== Felis catus GNS – N-acetylglucosamine-6-sulfatase [M3VUR6] ==

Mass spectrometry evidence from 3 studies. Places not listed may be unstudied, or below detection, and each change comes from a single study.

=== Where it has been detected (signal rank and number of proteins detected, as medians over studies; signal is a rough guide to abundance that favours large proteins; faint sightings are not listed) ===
• oocytes: rank 190 of 3200 (1 study)
• urine: rank 99 of 200 (1 study)
• renal cortex: rank 1100 of 2600 (1 study)